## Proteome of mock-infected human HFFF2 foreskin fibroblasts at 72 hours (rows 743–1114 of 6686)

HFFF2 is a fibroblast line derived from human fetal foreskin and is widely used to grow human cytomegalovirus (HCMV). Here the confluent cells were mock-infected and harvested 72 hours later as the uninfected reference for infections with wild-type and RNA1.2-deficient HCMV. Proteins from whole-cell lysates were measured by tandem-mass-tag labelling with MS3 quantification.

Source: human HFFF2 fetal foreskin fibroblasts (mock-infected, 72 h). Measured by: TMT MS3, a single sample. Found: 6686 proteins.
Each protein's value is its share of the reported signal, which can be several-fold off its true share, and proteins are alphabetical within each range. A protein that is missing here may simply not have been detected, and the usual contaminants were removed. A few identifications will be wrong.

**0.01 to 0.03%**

| Symbol | Description |
| --- | --- |
| ABCC1 | Multidrug resistance-associated protein 1 |
| ABCD3 | ATP-binding cassette sub-family D member 3 |
| ACADM | Medium-chain specific acyl-CoA dehydrogenase, mitochondrial |
| ACOT7 | Cytosolic acyl coenzyme A thioester hydrolase |
| ACTR1B | Beta-centractin |
| ADD3 | Gamma-adducin |
| AFG3L2 | Mitochondrial inner membrane m-AAA protease component AFG3L2 |
| AGL | Glycogen debranching enzyme |
| AGRN | Agrin |
| AIDA | Axin interactor, dorsalization-associated protein |
| AIFM1 | Apoptosis-inducing factor 1, mitochondrial |
| AK1 | Adenylate kinase isoenzyme 1 |
| AK2 | Adenylate kinase 2, mitochondrial |
| AK3 | GTP:AMP phosphotransferase AK3, mitochondrial |
| AKAP13 | A-kinase anchor protein 13 |
| AKR1B1 | Aldo-keto reductase family 1 member B1 |
| ALDH1A1 | Aldehyde dehydrogenase 1A1 |
| ALDH1B1 | Aldehyde dehydrogenase X, mitochondrial |
| ANKFY1 | Rabankyrin-5 |
| ANO6 | Anoctamin-6 |
| ANP32A | Acidic leucine-rich nuclear phosphoprotein 32 family member A |
| ANXA7 | Annexin A7 |
| AP1G1 | AP-1 complex subunit gamma-1 |
| APEH | Acylamino-acid-releasing enzyme |
| APEX1 | DNA repair nuclease/redox regulator APEX1 |
| API5 | Apoptosis inhibitor 5 |
| ARF1 | ADP-ribosylation factor 1 |
| ARFGEF2 | Brefeldin A-inhibited guanine nucleotide-exchange protein 2 |
| ARHGAP18 | Rho GTPase-activating protein 18 |
| ATP5PB | ATP synthase peripheral stalk subunit b, mitochondrial |
| ATP6V1A | V-type proton ATPase catalytic subunit A |
| ATP6V1B2 | V-type proton ATPase subunit B, brain isoform |
| BAG2 | BAG family molecular chaperone regulator 2 |
| BAG3 | BAG family molecular chaperone regulator 3 |
| BCLAF1 | Bcl-2-associated transcription factor 1 |
| BPNT1 | 3'(2'),5'-bisphosphate nucleotidase 1 |
| BZW2 | eIF5-mimic protein 1 |
| CACNA2D1 | Voltage-dependent calcium channel subunit alpha-2/delta-1 |
| CACYBP | Calcyclin-binding protein |
| CAPZA1 | F-actin-capping protein subunit alpha-1 |
| CAPZA2 | F-actin-capping protein subunit alpha-2 |
| CCDC80 | Coiled-coil domain-containing protein 80 |
| CCN1 | CCN family member 1 |
| CD99 | CD99 antigen |
| CDC42 | Cell division control protein 42 homolog |
| CDC5L | Cell division cycle 5-like protein |
| CDH11 | Cadherin-11 |
| CEP170 | Centrosomal protein of 170 kDa |
| CFL2 | Cofilin-2 |
| CHD3 | Chromodomain-helicase-DNA-binding protein 3 |
| CHMP2A | Charged multivesicular body protein 2a |
| CHMP4B | Charged multivesicular body protein 4b |
| CLIP2 | CAP-Gly domain-containing linker protein 2 |
| CLTB | Clathrin light chain B |
| CMPK1 | UMP-CMP kinase |
| CNP | 2',3'-cyclic-nucleotide 3'-phosphodiesterase |
| CNTNAP1 | Contactin-associated protein 1 |
| COBLL1 | Cordon-bleu protein-like 1 |
| COMT | Catechol O-methyltransferase |
| COPS2 | COP9 signalosome complex subunit 2 |
| COPS4 | COP9 signalosome complex subunit 4 |
| CORO1B | Coronin-1B |
| COX4I1 | Cytochrome c oxidase subunit 4 isoform 1, mitochondrial |
| COX5B | Cytochrome c oxidase subunit 5B, mitochondrial |
| CSRP2 | Cysteine and glycine-rich protein 2 |
| CTNNB1 | Catenin beta-1 |
| CUL3 | Cullin-3 |
| CUL4B | Cullin-4B |
| CYB5R3 | NADH-cytochrome b5 reductase 3 |
| CYCS | Cytochrome c |
| DAP | Death-associated protein 1 |
| DDOST | Dolichyl-diphosphooligosaccharide--protein glycosyltransferase 48 kDa subunit |
| DDX39A | ATP-dependent RNA helicase DDX39A |
| DDX39B | Spliceosome RNA helicase DDX39B |
| DIAPH1 | Protein diaphanous homolog 1 |
| DNAJC3 | DnaJ homolog subfamily C member 3 |
| DNAJC7 | DnaJ homolog subfamily C member 7 |
| DNMBP | Dynamin-binding protein |
| DOCK1 | Dedicator of cytokinesis protein 1 |
| DOCK10 | Dedicator of cytokinesis protein 10 |
| DOCK11 | Dedicator of cytokinesis protein 11 |
| DOCK5 | Dedicator of cytokinesis protein 5 |
| DPP3 | Dipeptidyl peptidase 3 |
| DYNC1I2 | Cytoplasmic dynein 1 intermediate chain 2 |
| DYNC1LI1 | Cytoplasmic dynein 1 light intermediate chain 1 |
| DYNC1LI2 | Cytoplasmic dynein 1 light intermediate chain 2 |
| DYNLL1 | Dynein light chain 1, cytoplasmic |
| ECH1 | Delta(3,5)-Delta(2,4)-dienoyl-CoA isomerase, mitochondrial |
| ECHS1 | Enoyl-CoA hydratase, mitochondrial |
| ECPAS | Proteasome adapter and scaffold protein ECM29 |
| EDC4 | Enhancer of mRNA-decapping protein 4 |
| EDF1 | Endothelial differentiation-related factor 1 |
| EFTUD2 | 116 kDa U5 small nuclear ribonucleoprotein component |
| EIF2A | Eukaryotic translation initiation factor 2A |
| EIF3D | Eukaryotic translation initiation factor 3 subunit D |
| EIF3E | Eukaryotic translation initiation factor 3 subunit E |
| EIF3F | Eukaryotic translation initiation factor 3 subunit F |
| EIF3I | Eukaryotic translation initiation factor 3 subunit I |
| EIF3J | Eukaryotic translation initiation factor 3 subunit J |
| EIF4A3 | Eukaryotic initiation factor 4A-III |
| EIF4H | Eukaryotic translation initiation factor 4H |
| EIF5 | Eukaryotic translation initiation factor 5 |
| EIF5A | Eukaryotic translation initiation factor 5A-1 |
| ELMO2 | Engulfment and cell motility protein 2 |
| EML4 | Echinoderm microtubule-associated protein-like 4 |
| EPHA2 | Ephrin type-A receptor 2 |
| EPN1 | Epsin-1 |
| EPS15 | Epidermal growth factor receptor substrate 15 |
| EPS15L1 | Epidermal growth factor receptor substrate 15-like 1 |
| ERBIN | Erbin |
| ERLIN2 | Erlin-2 |
| ERP29 | Endoplasmic reticulum resident protein 29 |
| ETHE1 | Persulfide dioxygenase ETHE1, mitochondrial |
| EXOC5 | Exocyst complex component 5 |
| FADS2 | Acyl-CoA 6-desaturase |
| FAM120A | Constitutive coactivator of PPAR-gamma-like protein 1 |
| FBL | rRNA 2'-O-methyltransferase fibrillarin |
| FKBP15 | FK506-binding protein 15 |
| FLOT1 | Flotillin-1 |
| FNDC3B | Fibronectin type III domain-containing protein 3B |
| FSTL1 | Follistatin-related protein 1 |
| FTSJ3 | pre-rRNA 2'-O-ribose RNA methyltransferase FTSJ3 |
| FXR1 | RNA-binding protein FXR1 |
| GATD3 | Glutamine amidotransferase-like class 1 domain-containing protein 3, mitochondrial |
| GBE1 | 1,4-alpha-glucan-branching enzyme |
| GBF1 | Golgi-specific brefeldin A-resistance guanine nucleotide exchange factor 1 |
| GCC2 | GRIP and coiled-coil domain-containing protein 2 |
| GEMIN5 | Gem-associated protein 5 |
| GFUS | GDP-L-fucose synthase |
| GLO1 | Lactoylglutathione lyase |
| GMPS | GMP synthase [glutamine-hydrolyzing] |
| GNS | N-acetylglucosamine-6-sulfatase |
| GPC1 | Glypican-1 |
| GPD2 | Glycerol-3-phosphate dehydrogenase, mitochondrial |
| GPS1 | COP9 signalosome complex subunit 1 |
| GPX8 | Probable glutathione peroxidase 8 |
| GSTM1 | Glutathione S-transferase Mu 1 |
| H1-2 | Histone H1.2 |
| HARS1 | Histidine--tRNA ligase, cytoplasmic |
| HBS1L | HBS1-like protein |
| HDGF | Hepatoma-derived growth factor |
| HDGFL2 | Hepatoma-derived growth factor-related protein 2 |
| HECTD1 | E3 ubiquitin-protein ligase HECTD1 |
| HERC4 | Probable E3 ubiquitin-protein ligase HERC4 |
| HGS | Hepatocyte growth factor-regulated tyrosine kinase substrate |
| HK2 | Hexokinase-2 |
| HLA-A | HLA class I histocompatibility antigen, A alpha chain |
| HMGB1 | High mobility group protein B1 |
| HNRNPA3 | Heterogeneous nuclear ribonucleoprotein A3 |
| HNRNPH1 | Heterogeneous nuclear ribonucleoprotein H |
| HOOK3 | Protein Hook homolog 3 |
| HSDL2 | Hydroxysteroid dehydrogenase-like protein 2 |
| HSPE1 | 10 kDa heat shock protein, mitochondrial |
| IDE | Insulin-degrading enzyme |
| IGF2BP2 | Insulin-like growth factor 2 mRNA-binding protein 2 |
| IGFBP5 | Insulin-like growth factor-binding protein 5 |
| ILF2 | Interleukin enhancer-binding factor 2 |
| IPO7 | Importin-7 |
| ITGA3 | Integrin alpha-3 |
| ITGA5 | Integrin alpha-5 |
| KANK2 | KN motif and ankyrin repeat domain-containing protein 2 |
| KIAA1217 | Sickle tail protein homolog |
| L1CAM | Neural cell adhesion molecule L1 |
| LAMA4 | Laminin subunit alpha-4 |
| LAMB2 | Laminin subunit beta-2 |
| LAP3 | Cytosol aminopeptidase |
| LARP1 | La-related protein 1 |
| LCP1 | Plastin-2 |
| LETM1 | Mitochondrial proton/calcium exchanger protein |
| LMAN1 | Protein ERGIC-53 |
| LOXL2 | Lysyl oxidase homolog 2 |
| LRRFIP2 | Leucine-rich repeat flightless-interacting protein 2 |
| MACROH2A1 | Core histone macro-H2A.1 |
| MAP4K4 | Mitogen-activated protein kinase kinase kinase kinase 4 |
| MAP7D1 | MAP7 domain-containing protein 1 |
| MAPK3 | Mitogen-activated protein kinase 3 |
| MAPRE1 | Microtubule-associated protein RP/EB family member 1 |
| MAT2A | S-adenosylmethionine synthase isoform type-2 |
| MCAM | Cell surface glycoprotein MUC18 |
| METAP2 | Methionine aminopeptidase 2 |
| MICAL1 | [F-actin]-monooxygenase MICAL1 |
| MMP14 | Matrix metalloproteinase-14 |
| MON2 | Protein MON2 homolog |
| MPDZ | Multiple PDZ domain protein |
| MTAP | S-methyl-5'-thioadenosine phosphorylase |
| MTDH | Protein LYRIC |
| MTHFD1L | Monofunctional C1-tetrahydrofolate synthase, mitochondrial |
| MTHFD2 | Bifunctional methylenetetrahydrofolate dehydrogenase/cyclohydrolase, mitochondrial |
| MTPN | Myotrophin |
| MYBBP1A | Myb-binding protein 1A |
| MYCBP2 | E3 ubiquitin-protein ligase MYCBP2 |
| MYL9 | Myosin regulatory light polypeptide 9 |
| MYO1D | Unconventional myosin-Id |
| MYO1E | Unconventional myosin-Ie |
| MYO6 | Unconventional myosin-VI |
| NAA16 | N-alpha-acetyltransferase 16, NatA auxiliary subunit |
| NAMPT | Nicotinamide phosphoribosyltransferase |
| NANS | N-acetylneuraminate-9-phosphate synthase |
| NAP1L1 | Nucleosome assembly protein 1-like 1 |
| NAT10 | RNA cytidine acetyltransferase |
| NBAS | NBAS subunit of NRZ tethering complex |
| NEK7 | Serine/threonine-protein kinase Nek7 |
| NEMF | Ribosome quality control complex subunit NEMF |
| NOLC1 | Nucleolar and coiled-body phosphoprotein 1 |
| NOMO1 | BOS complex subunit NOMO1 |
| NOP2 | 28S rRNA (cytosine(4447)-C(5))-methyltransferase |
| NOTCH2 | Neurogenic locus notch homolog protein 2 |
| NPTN | Neuroplastin |
| NRP1 | Neuropilin-1 |
| NT5E | 5'-nucleotidase |
| NUCB1 | Nucleobindin-1 |
| NUDT5 | ADP-sugar pyrophosphatase |
| NUP155 | Nuclear pore complex protein Nup155 |
| NUP214 | Nuclear pore complex protein Nup214 |
| NUP93 | Nuclear pore complex protein Nup93 |
| NUP98 | Nuclear pore complex protein Nup98-Nup96 |
| NUTF2 | Nuclear transport factor 2 |
| OGA | Protein O-GlcNAcase |
| OGDH | 2-oxoglutarate dehydrogenase complex component E1 |
| OSBP | Oxysterol-binding protein 1 |
| OSBPL3 | Oxysterol-binding protein-related protein 3 |
| OXCT1 | Succinyl-CoA:3-ketoacid coenzyme A transferase 1, mitochondrial |
| OXSR1 | Serine/threonine-protein kinase OSR1 |
| P3H3 | Prolyl 3-hydroxylase 3 |
| PAICS | Bifunctional phosphoribosylaminoimidazole carboxylase/phosphoribosylaminoimidazole succinocarboxamide synthetase |
| PAPSS1 | Bifunctional 3'-phosphoadenosine 5'-phosphosulfate synthase 1 |
| PBXIP1 | Pre-B-cell leukemia transcription factor-interacting protein 1 |
| PCBP2 | Poly(rC)-binding protein 2 |
| PCNA | Proliferating cell nuclear antigen |
| PCOLCE | Procollagen C-endopeptidase enhancer 1 |
| PDE5A | cGMP-specific 3',5'-cyclic phosphodiesterase |
| PDLIM1 | PDZ and LIM domain protein 1 |
| PDS5A | Sister chromatid cohesion protein PDS5 homolog A |
| PEAK1 | Inactive tyrosine-protein kinase PEAK1 |
| PEPD | Xaa-Pro dipeptidase |
| PFKL | ATP-dependent 6-phosphofructokinase, liver type |
| PFKP | ATP-dependent 6-phosphofructokinase, platelet type |
| PHB1 | Prohibitin 1 |
| PHLDB1 | Pleckstrin homology-like domain family B member 1 |
| PITPNB | Phosphatidylinositol transfer protein beta isoform |
| PLAA | Phospholipase A-2-activating protein |
| PLCB3 | 1-phosphatidylinositol 4,5-bisphosphate phosphodiesterase beta-3 |
| PLOD3 | Multifunctional procollagen lysine hydroxylase and glycosyltransferase LH3 |
| PNPLA6 | Patatin-like phospholipase domain-containing protein 6 |
| POLR2B | DNA-directed RNA polymerase II subunit RPB2 |
| PPFIBP1 | Liprin-beta-1 |
| PPME1 | Protein phosphatase methylesterase 1 |
| PRDX3 | Thioredoxin-dependent peroxide reductase, mitochondrial |
| PRKAR2A | cAMP-dependent protein kinase type II-alpha regulatory subunit |
| PRMT5 | Protein arginine N-methyltransferase 5 |
| PRPF6 | Pre-mRNA-processing factor 6 |
| PRRC2A | Protein PRRC2A |
| PRSS23 | Serine protease 23 |
| PSMA2 | Proteasome subunit alpha type-2 |
| PSMB5 | Proteasome subunit beta type-5 |
| PSMB7 | Proteasome subunit beta type-7 |
| PSMD13 | 26S proteasome non-ATPase regulatory subunit 13 |
| PSMD14 | 26S proteasome non-ATPase regulatory subunit 14 |
| PSME2 | Proteasome activator complex subunit 2 |
| PTGFRN | Prostaglandin F2 receptor negative regulator |
| PTGS1 | Prostaglandin G/H synthase 1 |
| PTPN11 | Tyrosine-protein phosphatase non-receptor type 11 |
| PUF60 | Poly(U)-binding-splicing factor PUF60 |
| PXN | Paxillin |
| RAB11B | Ras-related protein Rab-11B |
| RAB1A | Ras-related protein Rab-1A |
| RAB2A | Ras-related protein Rab-2A |
| RAB6A | Ras-related protein Rab-6A |
| RAB7A | Ras-related protein Rab-7a |
| RABEP1 | Rab GTPase-binding effector protein 1 |
| RALY | RNA-binding protein Raly |
| RBM14 | RNA-binding protein 14 |
| RPL11 | Large ribosomal subunit protein uL5 |
| RPL12 | Large ribosomal subunit protein uL11 |
| RPL18 | Large ribosomal subunit protein eL18 |
| RPL19 | Large ribosomal subunit protein eL19 |
| RPL26 | Large ribosomal subunit protein uL24 |
| RPL28 | Large ribosomal subunit protein eL28 |
| RPL36A | Large ribosomal subunit protein eL42 |
| RPS15A | Small ribosomal subunit protein uS8 |
| RPS21 | Small ribosomal subunit protein eS21 |
| RPS26 | Small ribosomal subunit protein eS26 |
| RPS4Y1 | Small ribosomal subunit protein eS4, Y isoform 1 |
| RPS6KA3 | Ribosomal protein S6 kinase alpha-3 |
| RPS7 | Small ribosomal subunit protein eS7 |
| RRAS | Ras-related protein R-Ras |
| RSL1D1 | Ribosomal L1 domain-containing protein 1 |
| RUFY1 | RUN and FYVE domain-containing protein 1 |
| S100A13 | Protein S100-A13 |
| S100A4 | Protein S100-A4 |
| SACM1L | Phosphatidylinositol-3-phosphatase SAC1 |
| SAR1A | Small COPII coat GTPase SAR1A |
| SART1 | U4/U6.U5 tri-snRNP-associated protein 1 |
| SCARB2 | Lysosome membrane protein 2 |
| SCFD1 | Sec1 family domain-containing protein 1 |
| SCP2 | Sterol carrier protein 2 |
| SCRN1 | Secernin-1 |
| SDHA | Succinate dehydrogenase [ubiquinone] flavoprotein subunit, mitochondrial |
| SDHB | Succinate dehydrogenase [ubiquinone] iron-sulfur subunit, mitochondrial |
| SEC16A | Protein transport protein Sec16A |
| SEC61A1 | Protein transport protein Sec61 subunit alpha isoform 1 |
| SEC63 | Translocation protein SEC63 homolog |
| SERPINB6 | Serpin B6 |
| SET | Protein SET |
| SH3GL1 | Endophilin-A2 |
| SH3KBP1 | SH3 domain-containing kinase-binding protein 1 |
| SLC3A2 | Amino acid transporter heavy chain SLC3A2 |
| SLFN5 | Schlafen family member 5 |
| SLTM | SAFB-like transcription modulator |
| SMARCA2 | SWI/SNF-related matrix-associated actin-dependent regulator of chromatin subfamily A member 2 |
| SMARCA5 | SWI/SNF-related matrix-associated actin-dependent regulator of chromatin subfamily A member 5 |
| SNRPB | Small nuclear ribonucleoprotein-associated proteins B and B' |
| SNTB2 | Beta-2-syntrophin |
| SNX1 | Sorting nexin-1 |
| SNX2 | Sorting nexin-2 |
| SON | Protein SON |
| SORBS3 | Vinexin |
| SPAG9 | C-Jun-amino-terminal kinase-interacting protein 4 |
| SPART | Spartin |
| SPATS2L | SPATS2-like protein |
| SRP9 | Signal recognition particle 9 kDa protein |
| SRRT | Serrate RNA effector molecule homolog |
| SRSF4 | Serine/arginine-rich splicing factor 4 |
| SSRP1 | FACT complex subunit SSRP1 |
| STAT2 | Signal transducer and activator of transcription 2 |
| STAT3 | Signal transducer and activator of transcription 3 |
| STOM | Stomatin |
| STRAP | Serine-threonine kinase receptor-associated protein |
| STT3A | Dolichyl-diphosphooligosaccharide--protein glycosyltransferase subunit STT3A |
| STXBP3 | Syntaxin-binding protein 3 |
| SUCLG2 | Succinate--CoA ligase [GDP-forming] subunit beta, mitochondrial |
| SVIL | Supervillin |
| SYNE3 | Nesprin-3 |
| SYNPO | Synaptopodin |
| TAOK1 | Serine/threonine-protein kinase TAO1 |
| TBCA | Tubulin-specific chaperone A |
| TBL2 | Transducin beta-like protein 2 |
| TCEAL3 | Transcription elongation factor A protein-like 3 |
| TCERG1 | Transcription elongation regulator 1 |
| TIMP3 | Metalloproteinase inhibitor 3 |
| TMED10 | Transmembrane emp24 domain-containing protein 10 |
| TMEM263 | Transmembrane protein 263 |
| TMEM43 | Transmembrane protein 43 |
| TOMM70 | Mitochondrial import receptor subunit TOM70 |
| TOP1 | DNA topoisomerase 1 |
| TPD52L2 | Tumor protein D54 |
| TPP1 | Tripeptidyl-peptidase 1 |
| TRAP1 | Heat shock protein 75 kDa, mitochondrial |
| TRIOBP | TRIO and F-actin-binding protein |
| TUBB6 | Tubulin beta-6 chain |
| UBA2 | SUMO-activating enzyme subunit 2 |
| UBAP2L | Ubiquitin-associated protein 2-like |
| UBASH3B | Ubiquitin-associated and SH3 domain-containing protein B |
| UBE2O | (E3-independent) E2 ubiquitin-conjugating enzyme |
| UBTF | Nucleolar transcription factor 1 |
| UQCRC1 | Cytochrome b-c1 complex subunit 1, mitochondrial |
| USP47 | Ubiquitin carboxyl-terminal hydrolase 47 |
| USP9Y | Ubiquitin carboxyl-terminal hydrolase 9Y |
| VAPA | Vesicle-associated membrane protein-associated protein A |
| VAPB | Vesicle-associated membrane protein-associated protein B/C |
| VAT1 | Synaptic vesicle membrane protein VAT-1 homolog |
| VBP1 | Prefoldin subunit 3 |
| VPS4B | Vacuolar protein sorting-associated protein 4B |
| WARS1 | Tryptophan--tRNA ligase, cytoplasmic |
| WASHC4 | WASH complex subunit 4 |
| XPNPEP1 | Xaa-Pro aminopeptidase 1 |
| YAP1 | Transcriptional coactivator YAP1 |
| YLPM1 | YLP motif-containing protein 1 |
| YWHAB | 14-3-3 protein beta/alpha |
| YWHAH | 14-3-3 protein eta |
| ZC3HAV1 | Zinc finger CCCH-type antiviral protein 1 |
| ZNF638 | Zinc finger protein 638 |